## lsm2 – LSM complex subunit lsm2 in Schizosaccharomyces pombe [O94408]

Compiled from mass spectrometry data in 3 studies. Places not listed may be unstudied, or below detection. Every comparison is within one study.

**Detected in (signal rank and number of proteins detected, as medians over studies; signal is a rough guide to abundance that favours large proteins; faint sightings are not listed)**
- cultured cells	rank 1000 of 2400 (1 study)

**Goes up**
- thiamine (5 h, slp1 repression) vs 0 h — fission yeast p41-nmt1:slp1 cells grown in EMM — 1.6x (n=4)
- phosphate starvation for 12 h vs phosphate-replete medium — culture medium of Schizosaccharomyces pombe cells grown in defined synthetic medium for 12 h — 3x (n=3)

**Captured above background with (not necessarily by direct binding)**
- Bin3-Protein A pull-down vs untagged control pull-down — Protein A pull-downs from Schizosaccharomyces pombe cells — quantified only in Bin3 bait (n=2)